# ATPsynB (ATP synthase subunit b, mitochondrial), Drosophila melanogaster

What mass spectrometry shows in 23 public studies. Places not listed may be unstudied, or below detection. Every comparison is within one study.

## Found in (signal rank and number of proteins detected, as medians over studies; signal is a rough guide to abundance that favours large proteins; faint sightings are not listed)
flight muscle | no. 46 of 2200 (1 study)
whole body | no. 60 of 3100 (3 studies, 35 to 81)
prepupa | no. 94 of 6900 (1 study)
head | no. 120 of 4600 (4 studies, 65 to 220)
female reproductive tract | no. 110 of 1700 (1 study)
midgut | no. 140 of 1400 (3 studies, 140 to 160)
larva | no. 360 of 5100 (2 studies, 210 to 520)
male accessory gland | no. 220 of 1500 (1 study)
testis | no. 700 of 5700 (1 study)
embryo | no. 470 of 1600 (1 study)
trachea | no. 450 of 700 (1 study)
S2R+ cells | no. 1600 of 4200 (1 study)

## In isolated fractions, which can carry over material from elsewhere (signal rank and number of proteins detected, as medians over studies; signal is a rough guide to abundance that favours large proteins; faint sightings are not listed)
brain, mitochondria | no. 100 of 2000 (1 study)
Kc167 cells, nucleus | no. 160 of 3600 (1 study)
L2-4 cells, membranes | no. 170 of 3900 (1 study)
L2-4 cells, final pellet | no. 170 of 3300 (1 study)
L2-4 cells, soluble nuclear extract | no. 340 of 3800 (1 study)
S2 cells, lipid droplets | no. 380 of 4100 (1 study)
L2-4 cells, chromatin | no. 570 of 3400 (1 study)
L2-4 cells, cytoplasm | no. 680 of 3300 (1 study)

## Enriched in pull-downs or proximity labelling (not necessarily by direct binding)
Golgi Mgat2-TurboID vs cytosolic V5-TurboID labeling — NeutrAvidin pull-downs of biotinylated proteins from fat body of Drosophila melanogaster larvae 6 h after wing imaginal disc ablation — 3x (n=3)
formaldehyde crosslinked vs non-crosslinked — oligo-dT polyA+ RNA pull-downs from Drosophila S2 cells — 7.1x (n=3)
5' triphosphate dsRNA vs 5' hydroxyl dsRNA — nucleic acid affinity pull-downs from lysates of whole Drosophila melanogaster flies — 36x (n=3)